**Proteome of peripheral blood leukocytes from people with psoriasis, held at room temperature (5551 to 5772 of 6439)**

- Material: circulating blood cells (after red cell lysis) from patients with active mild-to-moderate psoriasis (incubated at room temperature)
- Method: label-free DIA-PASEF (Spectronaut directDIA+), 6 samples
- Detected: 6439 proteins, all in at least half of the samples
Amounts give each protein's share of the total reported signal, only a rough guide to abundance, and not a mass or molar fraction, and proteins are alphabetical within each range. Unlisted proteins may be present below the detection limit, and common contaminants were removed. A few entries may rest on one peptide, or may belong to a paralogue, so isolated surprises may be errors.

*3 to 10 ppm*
- ABAT [P80404]
- ABLIM1 [O14639]
- ADAM15 [Q13444]
- ADARB1 [P78563]
- ALDH7A1 [P49419]
- ANK3 [Q12955]
- AP5Z1 [O43299]
- ARFRP1 [Q13795]
- ASF1A [Q9Y294]
- ATF2 [P15336]
- ATG4A [Q8WYN0]
- BMS1 [Q14692]
- BRI3 [O95415]
- C1GALT1C1 [Q96EU7]
- C2orf88 [Q9BSF0]
- C3AR1 [Q16581]
- CCDC97 [Q96F63]
- CCN2 [P29279]
- CD109 [Q6YHK3]
- CDK7 [P50613]
- CHRDL1 [Q9BU40]
- CLEC4C [Q8WTT0]
- CLIP2 [Q9UDT6]
- CNBP [P62633]
- COQ6 [Q9Y2Z9]
- CROCC [Q5TZA2]
- DDX27 [Q96GQ7]
- DDX59 [Q5T1V6]
- DNAJC16 [Q9Y2G8]
- DSN1 [Q9H410]
- DUS2 [Q9NX74]
- DYM [Q7RTS9]
- ECT2L [Q008S8]
- EGF [P01133]
- EIF2AK4 [Q9P2K8]
- ENO3 [P13929]
- ENTPD6 [O75354]
- EP400 [Q96L91]
- EPG5 [Q9HCE0]
- EXOSC5 [Q9NQT4]
- FBXL20 [Q96IG2]
- FKBP9 [O95302]
- FOXO6 [A8MYZ6]
- FTSJ3 [Q8IY81]
- GADD45GIP1 [Q8TAE8]
- GCNT1 [Q02742]
- GNL3 [Q9BVP2]
- GPR141 [Q7Z602]
- GPR149 [Q86SP6]
- GPR183 [P32249]
- GPS2 [Q13227]
- H2AC20/H2AC18 [Q16777]
- HACD2 [Q6Y1H2]
- HACE1 [Q8IYU2]
- HIRIP3 [Q9BW71]
- HMCES [Q96FZ2]
- HSF1 [Q00613]
- HYCC2 [Q8IXS8]
- IGFBP7 [Q16270]
- IGHE [P01854]
- IGHV5-51 [A0A0C4DH38]
- IGKV1D-33/IGKV1-33 [P01593]
- IL4I1 [Q96RQ9]
- KCTD10 [Q9H3F6]
- KCTD18 [Q6PI47]
- KDM3A [Q9Y4C1]
- KDM4B [O94953]
- KHNYN [O15037]
- KMT2A [Q03164]
- L3HYPDH [Q96EM0]
- LRRC75A [Q8NAA5]
- MACROH2A2 [Q9P0M6]
- MAK16 [Q9BXY0]
- MARCHF5 [Q9NX47]
- MCAT [Q8IVS2]
- MFAP1 [P55081]
- MGAT2 [Q10469]
- MKKS [Q9HB66]
- MNAT1 [P51948]
- MON1B [Q7L1V2]
- MRPL15 [Q9P015]
- MRPL35 [Q9NZE8]
- MRPS11 [P82912]
- MYCT1 [Q8N699]
- NCDN [Q9UBB6]
- NEMP1 [O14524]
- NFATC3 [Q12968]
- NOC2L [Q9Y3T9]
- NSMAF [Q92636]
- PARL [Q9H300]
- PCSK6 [P29122]
- PLEKHO1 [Q53GL0]
- PLSCR4 [Q9NRQ2]
- PNPLA8 [Q9NP80]
- POLDIP3 [Q9BY77]
- POLR1F [Q3B726]
- PRPF18 [Q99633]
- RAB3IP [Q96QF0]
- RALGPS2 [Q86X27]
- RANBP6 [O60518]
- RB1 [P06400]
- RDH13 [Q8NBN7]
- RNF114 [Q9Y508]
- RNF149 [Q8NC42]
- RNF7 [Q9UBF6]
- RRP7A [Q9Y3A4]
- RSF1 [Q96T23]
- SAAL1 [Q96ER3]
- SCAF1 [Q9H7N4]
- SCML2 [Q9UQR0]
- SERPINA7 [P05543]
- SLC36A1 [Q7Z2H8]
- SMAP [O00193]
- SNUPN [O95149]
- SPINT2 [O43291]
- SPPL2B [Q8TCT7]
- STAMBPL1 [Q96FJ0]
- STK11 [Q15831]
- STK17A [Q9UEE5]
- TAF12 [Q16514]
- TAF5L [O75529]
- TARBP1 [Q13395]
- TARBP2 [Q15633]
- TDP2 [O95551]
- TGFBR1 [P36897]
- TMEM263 [Q8WUH6]
- TNK2 [Q07912]
- TOMM6 [Q96B49]
- TTC27 [Q6P3X3]
- TTC5 [Q8N0Z6]
- TUSC1 [Q2TAM9]
- UBE2F [Q969M7]
- UVSSA [A0A7I2V554]
- VMA22 [Q96NT0]
- WDR55 [Q9H6Y2]
- WDR59 [Q6PJI9]
- XPA [P23025]
- ZC3H7B [Q9UGR2]
- ZCCHC17 [Q9NP64]
- ZGPAT [Q8N5A5]
- ZNF136 [P52737]
- ZNF687 [Q8N1G0]
- ZWILCH [Q9H900]

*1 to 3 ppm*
- ACP5 [P13686]
- ADCY6 [O43306]
- ANKRD29 [Q8N6D5]
- ARL15 [Q9NXU5]
- ATG16L2 [Q8NAA4]
- ATPAF1 [Q5TC12]
- ATXN2 [Q99700]
- BSPRY [Q5W0U4]
- C7 [P10643]
- CAMLG [P49069]
- CD8A [P01732]
- CDC27 [P30260]
- CHM [P24386]
- CHPT1 [Q8WUD6]
- CLDN5 [O00501]
- COX20 [Q5RI15]
- CSTF2T [Q9H0L4]
- CTDSPL [O15194]
- CTSW [P56202]
- CWC15 [Q9P013]
- DHX30 [Q7L2E3]
- EIF4EBP2 [Q13542]
- ERMAP [Q96PL5]
- GIGYF1 [O75420]
- GNAI1 [P63096]
- GNE [Q9Y223]
- GNPDA2 [Q8TDQ7]
- GSPT2 [Q8IYD1]
- HACL1 [Q9UJ83]
- IFIH1 [Q9BYX4]
- IGHV4-4/IGHV4-30-2/IGHV4-61/… [A0A075B6R2]
- IGLV3-25 [P01717]
- ING5 [Q8WYH8]
- INPP1 [P49441]
- INTS2 [Q9H0H0]
- KCTD21 [Q4G0X4]
- KRI1 [Q8N9T8]
- LENG8 [Q96PV6]
- LEPROT [O15243]
- LRRC14 [Q15048]
- MCRS1 [Q96EZ8]
- MED27 [Q6P2C8]
- MED28 [Q9H204]
- MEF2C [Q06413]
- MKRN2 [Q9H000]
- MMTAG2 [Q9BU76]
- MPHOSPH8 [Q99549]
- NIFK [Q9BYG3]
- NOL6 [Q9H6R4]
- NUBPL [Q8TB37]
- OSBPL3 [Q9H4L5]
- PDGFB [P01127]
- PDZD8 [Q8NEN9]
- PIK3R2 [O00459]
- PIK3R6 [Q5UE93]
- PLCG1 [P19174]
- PLXNB3 [Q9ULL4]
- PPFIBP2 [Q8ND30]
- RPS4Y1 [P22090]
- SETX [Q7Z333]
- SIN3B [O75182]
- SLC29A3 [Q9BZD2]
- SLC2A13 [Q96QE2]
- SLC2A6 [Q9UGQ3]
- SLC35F6 [Q8N357]
- SLC9A6 [Q92581]
- SMCR8 [Q8TEV9]
- STEAP3 [Q658P3]
- STRADA [A0A1W2PNV7]
- SUMF1 [Q8NBK3]
- TIGAR [Q9NQ88]
- TMEM175 [Q9BSA9]
- TRIM65 [Q6PJ69]
- TSC22D2 [O75157]
- TTC19 [Q6DKK2]
- WWC3 [Q9ULE0]
- ZC3H18 [Q86VM9]
- ZDHHC6 [Q9H6R6]
- ZKSCAN1 [P17029]